Effect of a TLR9 ligand on the proteome of wild-type mouse B cells activated with anti-IgM and anti-CD40 (1 to 271 of 2175)

Wild-type splenic CD23-positive B cells were cultured for three days with anti-IgM and anti-CD40, with or without an added TLR9 ligand. TLR9 senses unmethylated CpG DNA from microbes and, in B cells, drives NF-κB signalling, proliferation and differentiation toward antibody-secreting cells.

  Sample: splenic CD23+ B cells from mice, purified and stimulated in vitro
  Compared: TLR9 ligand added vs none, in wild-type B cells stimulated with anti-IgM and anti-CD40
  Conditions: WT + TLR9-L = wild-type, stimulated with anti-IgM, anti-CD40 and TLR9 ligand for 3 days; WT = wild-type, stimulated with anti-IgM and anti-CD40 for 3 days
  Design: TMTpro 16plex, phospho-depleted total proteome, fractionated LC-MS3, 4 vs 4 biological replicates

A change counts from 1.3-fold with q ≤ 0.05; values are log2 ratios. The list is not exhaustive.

Of 7489 proteins compared, 1143 were higher and 1032 lower in “WT + TLR9-L” than in “WT”.

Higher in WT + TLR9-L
Cdh17 (Cadherin-17) [Q9R100]: +5.7, 4/4 agree; Steap4 (Metalloreductase STEAP4) [Q923B6]: +4.4, 4/4 agree; Il1rn (Interleukin-1) [Q3TBV5]: +3.7, 4/4 agree; Nfkbiz (NF-kappa-B inhibitor zeta) [Q9EST8]: +3.7, 4/4 agree; Ca5b (Carbonic anhydrase 5B, mitochondrial) [Q9QZA0]: +3.7, 4/4 agree; Ggt1 (Glutathione hydrolase 1 proenzyme) [Q60928]: +3.6, 4/4 agree; Vsir (V-type immunoglobulin domain-containing suppressor of T-cell activation) [Q9D659]: +3.5, 4/4 agree; Tnip3 (TNFAIP3-interacting protein 3) [A0A1D5RLN9]: +3.2, 4/4 agree; Slc7a3 (AA_permease_C domain-containing protein) [Q3TMH5]: +3.1, 4/4 agree; Hnf1b (Hepatocyte nuclear factor 1-beta) [P27889]: +3.1, 4/4 agree; Ermn (Ermin) [Q5EBJ4]: +2.9, 4/4 agree; Alpl (Alkaline phosphatase) [Q3TJD3]: +2.8, 4/4 agree; Pcbd1 (Pterin-4-alpha-carbinolamine dehydratase) [P61458]: +2.8, 4/4 agree; Milr1 (Allergin-1) [Q3TB92]: +2.7, 4/4 agree; Palm (MKIAA0270 protein) [Q6ZQE7]: +2.7, 4/4 agree; Pls1 (Plastin-1) [Q3V0K9]: +2.7, 4/4 agree; Lrrc25 (Leucine rich repeat containing 25) [B9EHD0]: +2.7, 4/4 agree; Cd93 (Complement component C1q receptor) [O89103]: +2.6, 4/4 agree; Osbpl3 (Oxysterol-binding protein) [D3Z194]: +2.6, 4/4 agree; Rbm47 (RNA-binding protein 47) [Q91WT8]: +2.5, 4/4 agree; Plcd3 (1-phosphatidylinositol 4,5-bisphosphate phosphodiesterase delta-3) [Q8K2J0]: +2.5, 4/4 agree; Agrn (Agrin) [A2ASQ1]: +2.5, 4/4 agree; Gm45837 (Phosphodiesterase) [F7D3W5]: +2.5, 4/4 agree; Asns (Asparagine synthetase [glutamine-hydrolyzing]) [Q61024]: +2.4, 4/4 agree; Fcrl5 (Fc receptor-like protein 5) [J3QJU0]: +2.4, 4/4 agree; Ldhb (L-lactate dehydrogenase) [A0A6I8MX27]: +2.4, 4/4 agree; Cpm (Carboxypeptidase M) [Q80V42]: +2.4, 4/4 agree; Emb (Uncharacterized protein) [Q3UFK0]: +2.4, 4/4 agree; Slc16a3 (MFS domain-containing protein) [Q3TMA0]: +2.3, 4/4 agree.
Gatm (Glycine amidinotransferase, mitochondrial) [Q9D964]: +2.3, 4/4 agree; Itgb3 (Integrin beta-3) [O54890]: +2.3, 4/4 agree; Epha2 (Ephrin type-A receptor 2) [Q03145]: +2.3, 4/4 agree; Padi2 (Protein-arginine deiminase) [Q3TBF1]: +2.3, 4/4 agree; Eaf2 (ELL-associated factor 2) [Q91ZD6]: +2.2, 4/4 agree; Ddit3 (C/EBP zeta) [D3YX14]: +2.2, 4/4 agree; Gch1 (GTP cyclohydrolase 1) [Q3UC70]: +2.2, 4/4 agree; Gdpd1 (Lysophospholipase D GDPD1) [Q9CRY7]: +2.2, 4/4 agree; Thbs3 (Thrombospondin-3) [E9PWF0]: +2.1, 4/4 agree; Cth (Cystathionine gamma-lyase) [Q8VCN5]: +2.1, 4/4 agree; Dpp4 (Dipeptidyl peptidase 4) [P28843]: +2.1, 4/4 agree; Gstt1 (Glutathione S-transferase theta-1) [Q64471]: +2.1, 4/4 agree; Chac2 (Putative glutathione-specific gamma-glutamylcyclotransferase 2) [Q9CQG1]: +2.1, 4/4 agree; Cd274 (Programmed cell death 1 ligand 1) [Q3U472]: +2.1, 4/4 agree; Ms4a6b (Membrane-spanning 4-domains subfamily A member 6B) [Q99N09]: +2.0, 4/4 agree; Atg4a (Cysteine protease) [Q5EBK1]: +2.0, 4/4 agree; Slc43a1 (Large neutral amino acids transporter small subunit 3) [Q8BSM7]: +2.0, 4/4 agree; Zeb2 (Zinc finger E-box-binding homeobox 2) [H9H9S3]: +2.0, 4/4 agree; Akr1c13 (MKIAA4014 protein) [Q571M4]: +2.0, 4/4 agree; Plxnb2 (Plexin-B2) [B2RXS4]: +2.0, 4/4 agree; Rab3b (Ras-related protein Rab-3B) [Q9CZT8]: +2.0, 4/4 agree; Ero1b (ERO1-like protein beta) [Q8R2E9]: +2.0, 4/4 agree; Aicda (Single-stranded DNA cytosine deaminase) [Q9WVE0]: +2.0, 4/4 agree; Dapk2 (Death-associated protein kinase 2) [Q8VDF3]: +1.9, 4/4 agree; Rcor2 (REST corepressor 2) [Q8C796]: +1.9, 4/4 agree; Tha1 (Threonine aldolase 1) [Q9DBC9]: +1.9, 4/4 agree; Sdc4 (Syndecan-4) [O35988]: +1.9, 4/4 agree; Map2 (Microtubule-associated protein) [A0A668KLC6]: +1.8, 4/4 agree; Camk1 (Protein kinase domain-containing protein) [Q3TDH8]: +1.8, 4/4 agree.
Ak4 (Adenylate kinase 4, mitochondrial) [Q9WUR9]: +1.8, 4/4 agree; X5J4Q3 (IgM heavy chain VDJ region): +1.8, 4/4 agree; Aldoc (Fructose-bisphosphate aldolase C) [P05063]: +1.8, 4/4 agree; X5J4F8 (IgM heavy chain VDJ region): +1.8, 4/4 agree; Ccl3 (C-C motif chemokine) [Q5QNW0]: +1.8, 4/4 agree; Arid5a (AT-rich interactive domain-containing protein 5A) [Q3U108]: +1.8, 4/4 agree; Slc4a7 (Anion exchange protein) [F8VQC9]: +1.8, 4/4 agree; Hemgn (Hemogen) [Q9ERZ0]: +1.8, 4/4 agree; Gvin1 (Interferon-induced very large GTPase 1) [L7N451]: +1.7, 4/4 agree; Grb7 (Growth factor receptor-bound protein 7) [Q03160]: +1.7, 4/4 agree; Serpinb6b (NK13) [O08804]: +1.7, 4/4 agree; Rassf6 (Ras association domain-containing protein 6) [Q80UQ2]: +1.7, 4/4 agree; Gstt2 (Glutathione S-transferase theta-2) [Q61133]: +1.7, 4/4 agree; Cd36 (Platelet glycoprotein 4) [Q08857]: +1.7, 4/4 agree; Bpgm (Phosphoglycerate mutase) [D3Z223]: +1.7, 4/4 agree; Derl3 (Derlin) [A0A1W2P7B5]: +1.7, 4/4 agree; Serpinb9 (Leukocyte elastase inhibitor) [O08797]: +1.7, 4/4 agree; Gas7 (Growth arrest-specific protein 7) [F6QB26]: +1.7, 4/4 agree; Capn5 (Calpain catalytic domain-containing protein) [Q3TPL4]: +1.7, 4/4 agree; Pck2 (Phosphoenolpyruvate carboxykinase (GTP)) [A0A0R4J0G0]: +1.7, 4/4 agree; Psat1 (Phosphoserine aminotransferase) [Q543K5]: +1.7, 4/4 agree; Atp1b1 (Sodium/potassium-transporting ATPase subunit beta) [Q3TV47]: +1.6, 4/4 agree; Srgn (Serglycin) [P13609]: +1.6, 4/4 agree; Cd2 (T-cell surface antigen CD2) [Q549Q4]: +1.6, 4/4 agree; Ctsl (Uncharacterized protein) [Q3UWH6]: +1.6, 4/4 agree; Glipr1 (Glioma pathogenesis-related protein 1) [Q9CWG1]: +1.6, 4/4 agree; Wwc2 (Protein WWC2) [Q6NXJ0]: +1.6, 4/4 agree; Mzb1 (Marginal zone B- and B1-cell-specific protein) [Q9D8I1]: +1.6, 4/4 agree; Hck (Tyrosine-protein kinase HCK) [P08103]: +1.6, 4/4 agree.
Pygl (Glycogen phosphorylase, liver form) [Q9ET01]: +1.6, 4/4 agree; A2N494 (Aberrantly recombined kappa chain Vk8/J1 region): +1.6, 4/4 agree; Ddt (D-dopachrome tautomerase) [Q3UNI8]: +1.6, 4/4 agree; Fscn1 (Fascin) [Q61553]: +1.6, 4/4 agree; Ddah2 (Putative hydrolase DDAH2) [Q99LD8]: +1.6, 4/4 agree; Nck2 (Cytoplasmic protein NCK2) [O55033]: +1.6, 4/4 agree; Ckb (Creatine kinase B-type) [Q04447]: +1.5, 4/4 agree; Cdkn2a (Tumor suppressor ARF) [Q64364]: +1.5, 4/4 agree; Dennd3 (DENN domain-containing protein 3) [A2RT67]: +1.5, 4/4 agree; Rab3ip (Rab-3A-interacting protein) [A0A1W2P7K6]: +1.5, 4/4 agree; Cblb (E3 ubiquitin-protein ligase CBL-B) [Q3TTA7]: +1.5, 4/4 agree; Apobec1 (C->U-editing enzyme APOBEC-1) [A0A0N4SVL6]: +1.5, 4/4 agree; X5J4T2 (IgG1 heavy chain VDJ region): +1.5, 4/4 agree; Syk (Tyrosine-protein kinase) [Q3UPF7]: +1.5, 4/4 agree; Abcg2 (ATP-binding cassette sub-family G member 2) [A0A0R4J0B6]: +1.5, 4/4 agree; Pfkm (ATP-dependent 6-phosphofructokinase, muscle type) [P47857]: +1.5, 4/4 agree; Cd69 (Early activation antigen CD69) [P37217]: +1.5, 4/4 agree; Igh (Igh protein) [Q80ZI7]: +1.5, 4/4 agree; Rrad (GTP-binding protein) [Q6PGA2]: +1.4, 4/4 agree; Pik3c2a (Phosphatidylinositol-4-phosphate 3-kinase) [F8VPL2]: +1.4, 4/4 agree; Stard5 (StAR-related lipid transfer protein 5) [Q9EPQ7]: +1.4, 4/4 agree; Sec24d (Sec24-related gene family, member D (S. cerevisiae)) [Q6NXL1]: +1.4, 4/4 agree; ARHGAP18 (ARHGAP18) [A0A2X0SYS9]: +1.4, 4/4 agree; Zfp53 (KRAB-containing zinc-finger protein KRAZ1) [Q9Z117]: +1.4, 4/4 agree; Mctp2 (Multiple C2 and transmembrane domain-containing protein 2) [Q5RJH2]: +1.4, 4/4 agree; Basp1 (Brain acid soluble protein 1) [Q91XV3]: +1.4, 4/4 agree; Grpel2 (GrpE protein homolog 2, mitochondrial) [O88396]: +1.4, 4/4 agree; Osbpl5 (Oxysterol-binding protein-related protein 5) [Q9ER64]: +1.4, 4/4 agree; Eps8 (SH3 domain-containing protein) [Q3U2Z5]: +1.4, 4/4 agree.
Gmfg (Glia maturation factor gamma) [Q9ERL7]: +1.4, 4/4 agree; Bag2 (BAG family molecular chaperone regulator 2) [Q91YN9]: +1.4, 4/4 agree; Anxa1 (Annexin) [Q4FJV4]: +1.4, 4/4 agree; Postn (Periostin) [Q62009]: +1.4, 4/4 agree; Dennd4a (DENN/MADD domain-containing 4A) [E9Q8V6]: +1.4, 4/4 agree; Rhoh (Ras homolog gene family, member H) [Q504M6]: +1.4, 4/4 agree; Rhbdf2 (Inactive rhomboid protein 2) [Q80WQ6]: +1.4, 4/4 agree; Sbno2 (Protein strawberry notch homolog 2) [Q7TNB8]: +1.4, 4/4 agree; Castor2 (Cytosolic arginine sensor for mTORC1 subunit 2) [Q8CAB8]: +1.4, 4/4 agree; G0YP42 (Anti-human Langerin 2G3 lambda chain): +1.4, 4/4 agree; Bcat1 (Branched-chain-amino-acid aminotransferase) [Q3TKJ1]: +1.3, 4/4 agree; Pvr (Poliovirus receptor) [Q8K094]: +1.3, 4/4 agree; Rab20 (RAB20, member RAS oncogene family) [Q5FW79]: +1.3, 4/4 agree; Pycr1 (Pyrroline-5-carboxylate reductase 1, mitochondrial) [Q922W5]: +1.3, 4/4 agree; Irak2 (Interleukin-1 receptor-associated kinase-like 2) [Q8CFA1]: +1.3, 4/4 agree; Ptpn22 (Tyrosine-protein phosphatase non-receptor type 22) [P29352]: +1.3, 4/4 agree; Tubb6 (Tubulin beta chain) [Q3UMM1]: +1.3, 4/4 agree; Bcl3 (B-cell lymphoma 3 protein homolog) [Q9Z2F6]: +1.3, 4/4 agree; Narf (Nuclear prelamin A recognition factor) [Q9CYQ7]: +1.3, 4/4 agree; Kdm5b (Lysine-specific demethylase 5B) [Q80Y84]: +1.3, 4/4 agree.

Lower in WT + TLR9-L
Msi1 (RNA-binding protein Musashi homolog 1) [Q61474]: -6.4, 3/3 agree; Tacc2 (Transforming acidic coiled-coil-containing protein 2) [E9Q8T1]: -4.4, 4/4 agree; Sirpa (Signal-regulatory protein alpha) [Q6P6I8]: -3.9, 4/4 agree; Marcks (Myristoylated alanine-rich C-kinase substrate) [P26645]: -3.8, 4/4 agree; Fcer2 (Low affinity immunoglobulin epsilon Fc receptor) [P20693]: -3.8, 4/4 agree; Cadm1 (Adhesion protein RA175N) [Q9QYL3]: -3.5, 4/4 agree; Akap5 (A-kinase anchor protein 5) [H3BIV5]: -3.0, 4/4 agree; Eno3 (Beta-enolase) [P21550]: -2.9, 4/4 agree; Zc3h12c (Probable ribonuclease ZC3H12C) [Q5DTV4]: -2.7, 4/4 agree; Mpeg1 (Macrophage-expressed gene 1 protein) [E9QN37]: -2.6, 4/4 agree; Nrgn (Neurogranin) [P60761]: -2.6, 4/4 agree; Kmo (Kynurenine 3-monooxygenase) [Q91WN4]: -2.5, 4/4 agree; Ksr2 (Kinase suppressor of Ras 2) [Q3UVC0]: -2.4, 4/4 agree; Fcmr (Fas apoptotic inhibitory molecule 3) [A0A0G2LB91]: -2.4, 4/4 agree; Pacsin1 (Protein kinase C and casein kinase substrate in neurons protein 1) [Q61644]: -2.3, 4/4 agree; Kctd12 (BTB/POZ domain-containing protein KCTD12) [Q6WVG3]: -2.3, 4/4 agree; Ccr1 (C-C chemokine receptor type 1) [P51675]: -2.3, 4/4 agree; Zap70 (Tyrosine-protein kinase ZAP-70) [P43404]: -2.3, 4/4 agree; Tnfrsf18 (Tumor necrosis factor receptor superfamily member 18) [Q540M6]: -2.2, 4/4 agree.
Matk (Tyrosine-protein kinase) [A0A0R4J1N6]: -2.2, 4/4 agree; Sdc1 (Syndecan) [Q3V1F2]: -2.1, 4/4 agree; Ass1 (Argininosuccinate synthase) [P16460]: -2.0, 4/4 agree; Zbtb20 (Zinc finger and BTB domain-containing protein 20) [Q8K0L9]: -2.0, 4/4 agree; Tgfb1 (Transforming growth factor beta) [Q3UNK5]: -2.0, 4/4 agree; Pclaf (PCNA-associated factor) [Q9CQX4]: -1.9, 4/4 agree; Rgs10 (Regulator of G-protein signalling 10) [Q32MD7]: -1.9, 4/4 agree; Sell (CD62 antigen-like family member L) [B1B507]: -1.8, 4/4 agree; Metap2 (Methionine aminopeptidase 2) [O08663]: -1.8, 4/4 agree; 2900026A02Rik (RIKEN cDNA 2900026A02 gene) [A0A1D5RLN6]: -1.8, 4/4 agree; Il10rb (Interleukin 10 receptor 2) [Q8VHM7]: -1.8, 4/4 agree; Vav3 (Guanine nucleotide exchange factor VAV3) [Q9R0C8]: -1.8, 4/4 agree; Mbp (Myelin basic protein) [P04370]: -1.8, 4/4 agree; Nab2 (NGFI-A-binding protein 2) [Q61127]: -1.7, 4/4 agree; Melk (Maternal embryonic leucine zipper kinase) [Q61846]: -1.7, 4/4 agree; Poglut3 (Protein O-glucosyltransferase 3) [G5E897]: -1.7, 4/4 agree; Renbp (N-acylglucosamine 2-epimerase) [P82343]: -1.7, 4/4 agree; B4galnt1 (Beta-1,4-N-acetyl-galactosaminyl transferase 1) [A0A1Z4EAV4]: -1.7, 4/4 agree; Lad1 (Ladinin-1) [Q8R3D5]: -1.7, 4/4 agree.
Ephx1 (Epoxide hydrolase 1) [Q9D379]: -1.7, 4/4 agree; Gpr183 (G-protein coupled receptor 183) [Q3U6B2]: -1.7, 4/4 agree; Raet1b (Retinoic acid early-inducible protein 1-beta) [O08603]: -1.7, 4/4 agree; Septin10 (Septin-10) [Q8C650]: -1.7, 4/4 agree; Rbpj (Uncharacterized protein) [Q3UM17]: -1.6, 4/4 agree; Axl (Tyrosine-protein kinase receptor UFO) [Q00993]: -1.6, 4/4 agree; Cks2 (Cyclin-dependent kinases regulatory subunit) [Q545R9]: -1.6, 4/4 agree; Gmnn (Geminin) [H3BJJ1]: -1.6, 4/4 agree; Syne2 (Nesprin-2) [Q6ZWQ0]: -1.6, 4/4 agree; Pabir1 (P2R1A-PPP2R2A-interacting phosphatase regulator 1) [Q9DB52]: -1.6, 4/4 agree; Foxm1 (Forkhead box M1) [Q6P1H7]: -1.6, 4/4 agree; Inpp4b (Phosphatidylinositol-3,4-bisphosphate 4-phosphatase) [Q1A6V1]: -1.6, 4/4 agree; Nrp1 (Uncharacterized protein) [Q3UFP7]: -1.6, 4/4 agree; Ccne2 (G1/S-specific cyclin-E2) [A2API1]: -1.6, 4/4 agree; Nckipsd (NCK-interacting protein with SH3 domain) [Q9ESJ4]: -1.6, 4/4 agree; Tlr7 (Toll like receptor 7) [U5LI18]: -1.6, 4/4 agree; Rnase6 (Ribonuclease K6) [Q3V3L3]: -1.6, 4/4 agree; Nectin1 (Nectin-1) [Q9JKF6]: -1.5, 4/4 agree; Nfkbid (NF-kappa-B inhibitor delta) [A0A217FL61]: -1.5, 4/4 agree.
Abhd6 (Monoacylglycerol lipase ABHD6) [Q8R2Y0]: -1.5, 4/4 agree; Cd5 (T-cell surface glycoprotein CD5) [Q9ER20]: -1.5, 4/4 agree; Hlcs (Biotin--protein ligase) [A0A2I3BPG4]: -1.5, 4/4 agree; Evi2a (Protein EVI2A) [P20934]: -1.5, 4/4 agree; Stom (Stomatin) [P54116]: -1.5, 4/4 agree; Fhl3 (Four and a half LIM domains protein 3) [Q9R059]: -1.5, 4/4 agree; Cd86 (T-lymphocyte activation antigen CD86) [P42082]: -1.5, 4/4 agree; Bid (BH3-interacting domain death agonist) [P70444]: -1.4, 4/4 agree; Dnmt3a (DNA (cytosine-5)-methyltransferase 3A) [O88508]: -1.4, 4/4 agree; Slc25a46 (Mitochondrial outer membrane protein SLC25A46) [Q9CQS4]: -1.4, 4/4 agree; Rbpms (RNA-binding protein with multiple-splicing) [T1ECW4]: -1.4, 4/4 agree; Calcoco1 (Calcium-binding and coiled-coil domain-containing protein 1) [E9Q7U2]: -1.4, 4/4 agree; Phlpp1 (PH domain leucine-rich repeat-containing protein phosphatase 1) [Q8CHE4]: -1.4, 4/4 agree; Ahr (Aryl hydrocarbon receptor) [P30561]: -1.4, 4/4 agree; Actn1 (Alpha-actinin-1) [Q7TPR4]: -1.4, 4/4 agree; Zc3h12a (Endoribonuclease ZC3H12A) [Q5D1E7]: -1.4, 4/4 agree; Tk1 (Thymidine kinase) [A0A1S6GWJ3]: -1.3, 4/4 agree; Cks1b (Cyclin-dependent kinases regulatory subunit 1) [P61025]: -1.3, 4/4 agree; Fn1 (Fibronectin) [A0A087WS56]: -1.3, 4/4 agree.
Ccr6 (CC Chemokine LARC specific receptor) [Q9R1V0]: -1.3, 4/4 agree; Ptms (Ptms protein) [Q66JR8]: -1.3, 4/4 agree; Rgs3 (Regulator of G-protein signaling 3) [Q9DC04]: -1.3, 4/4 agree; Fam3c (Protein FAM3C) [G5E911]: -1.3, 4/4 agree; Uhrf1 (E3 ubiquitin-protein ligase UHRF1) [Q8VDF2]: -1.3, 4/4 agree; Calhm2 (Uncharacterized protein) [Q3V3G1]: -1.3, 4/4 agree; Ier5 (Uncharacterized protein) [Q3UJ54]: -1.3, 4/4 agree; Actg1 (Actin, cytoplasmic 2) [P63260]: -1.3, 4/4 agree; Rad51ap1 (RAD51-associated protein 1) [A0A0R4J1G4]: -1.3, 4/4 agree; Cfp (Properdin) [P11680]: -1.3, 4/4 agree; Fgr (Tyrosine-protein kinase Fgr) [P14234]: -1.3, 4/4 agree; Sun2 (SUN domain-containing protein 2) [Q8BJS4]: -1.3, 4/4 agree; Ppt1 (Palmitoyl-protein hydrolase 1) [Q8VBX5]: -1.3, 4/4 agree; Inpp4a (Phosphatidylinositol-3,4-bisphosphate 4-phosphatase) [D3YUL8]: -1.3, 4/4 agree; Lck (Proto-oncogene tyrosine-protein kinase LCK) [P06240]: -1.3, 4/4 agree; Ptprj (Protein-tyrosine-phosphatase) [E9Q4S7]: -1.3, 4/4 agree; Pxdc1 (PX domain-containing protein 1) [Q8JZU6]: -1.3, 4/4 agree; Ighd (Immunoglobulin heavy constant delta) [A0A0A6YW14]: -1.3, 4/4 agree; Nusap1 (Nucleolar and spindle-associated protein 1) [Q9ERH4]: -1.3, 4/4 agree.
Cdca3 (Cell division cycle-associated protein 3) [Q99M54]: -1.3, 4/4 agree; Mxd4 (Max dimerization protein 4) [Q60948]: -1.2, 4/4 agree; Csrp2 (Smooth muscle LIM protein) [Q71V27]: -1.2, 4/4 agree; Ccna2 (Cyclin-A2) [P51943]: -1.2, 4/4 agree; Ankrd27 (Ankyrin repeat domain-containing protein 27) [Q3UMR0]: -1.2, 4/4 agree; Parp8 (Poly [ADP-ribose] polymerase) [F8WIK2]: -1.2, 4/4 agree; Cdk2ap1 (Cyclin-dependent kinase 2-associated protein 1) [F2Z4B3]: -1.2, 4/4 agree; Il4i1 (Amine oxidase) [D3Z4E0]: -1.2, 4/4 agree; Ifngr1 (Interferon gamma receptor 1) [P15261]: -1.2, 4/4 agree; Rnf168 (E3 ubiquitin-protein ligase RNF168) [E9PYW4]: -1.2, 4/4 agree; Ndufa4 (Cytochrome c oxidase subunit NDUFA4) [Q62425]: -1.2, 4/4 agree; Hip1 (Huntingtin-interacting protein 1) [Q8VD75]: -1.2, 4/4 agree; Tle4 (Uncharacterized protein) [Q3UY41]: -1.2, 4/4 agree; Irak1 (Interleukin-1 receptor-associated kinase 1) [B1AUW6]: -1.2, 4/4 agree; Cdca5 (Sororin) [Q9CPY3]: -1.2, 4/4 agree; Marcksl1 (MARCKS-related protein) [P28667]: -1.2, 4/4 agree; Fundc2 (FUN14 domain-containing protein 2) [Q9D6K8]: -1.2, 4/4 agree; Irak4 (Interleukin-1 receptor-associated kinase 4) [Q8R4K2]: -1.2, 4/4 agree; Trex1 (Three-prime repair exonuclease 1) [Q91XB0]: -1.2, 4/4 agree.
Cbfa2t3 (Core-binding factor, runt domain, alpha subunit 2, translocated to, 3 (Human)) [B7ZP57]: -1.2, 4/4 agree; Nfatc1 (Nuclear factor of activated T-cells c1 isoform IA-IXL) [B5B2N2]: -1.2, 4/4 agree; Msrb2 (Methionine-R-sulfoxide reductase B2, mitochondrial) [Q78J03]: -1.2, 4/4 agree; Dlgap5 (Disks large-associated protein 5) [A0A0R4J0G7]: -1.1, 4/4 agree; Cirbp (Cold-inducible RNA-binding protein) [P60824]: -1.1, 4/4 agree; Crlf2 (Cytokine receptor-like factor 2) [A0A0R4J0F5]: -1.1, 4/4 agree; Sfxn2 (Sidoreflexin) [Q3UC14]: -1.1, 4/4 agree; Adarb1 (Double-stranded RNA-specific editase 1) [Q91ZS8]: -1.1, 4/4 agree; Mmtag2 (Multiple myeloma tumor-associated protein 2 homolog) [Q99LX5]: -1.1, 4/4 agree; Fam111a (Serine protease FAM111A) [Q9D2L9]: -1.1, 4/4 agree; Elmo2 (Engulfment and cell motility protein 2) [Q8BHL5]: -1.1, 4/4 agree; Tmem154 (Transmembrane protein 154) [Q8C4Q9]: -1.1, 4/4 agree; Aebp2 (AE binding protein 2) [I6L987]: -1.1, 4/4 agree; Rftn1 (Raftlin) [Q6A0D4]: -1.1, 4/4 agree; Etaa1 (Ewing's tumor-associated antigen 1 homolog) [Q5SVT3]: -1.1, 4/4 agree; Pcna (Proliferating cell nuclear antigen) [P17918]: -1.1, 4/4 agree; Jade2 (E3 ubiquitin-protein ligase Jade-2) [Q6ZQF7]: -1.1, 4/4 agree; Nfatc2 (Nuclear factor of activated T-cells, cytoplasmic 2) [Q60591]: -1.1, 4/4 agree; Hmgn3 (High mobility group nucleosome-binding domain-containing protein 3) [A0A087WSB8]: -1.1, 4/4 agree.
Icam1 (Ig-like domain-containing protein) [Q3TB21]: -1.1, 4/4 agree; Rel (Proto-oncogene c-Rel) [A4QPD3]: -1.1, 4/4 agree.

TLR9 co-stimulation raises NF-κB response proteins such as NF-κB inhibitor zeta, TNIP3 and the IL-1 receptor antagonist. It also raises alkaline phosphatase and Fc receptor-like 5. CD23 (Fcer2), L-selectin (Sell) and SIRPα fall, consistent with activated B cells leaving the naive follicular state.